Pseudomonas putida PP_4059, Trehalose synthase, putative [Q88FN0]

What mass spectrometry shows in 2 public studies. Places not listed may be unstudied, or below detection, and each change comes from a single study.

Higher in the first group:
fleQ deletion vs parent strain — engineered Pseudomonas putida KT2440 strain 2162 cells — 2.3× (n=4)
24 h vs 8 h in deepwell plates — Pseudomonas putida KT2440 engineered strain 2595 — 2.1× (n=3)
48 h vs 8 h in deepwell plates — Pseudomonas putida KT2440 engineered strain 2595 — 1.9× (n=3)
24 h vs 8 h in tubes — Pseudomonas putida KT2440 engineered strain 2595 — 1.6× (n=3)
48 h vs 8 h in tubes — Pseudomonas putida KT2440 engineered strain 2595 — 2.1× (n=3)

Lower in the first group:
gacA deletion vs parent strain — engineered Pseudomonas putida KT2440 strain 2162 cells — 7× (n=4)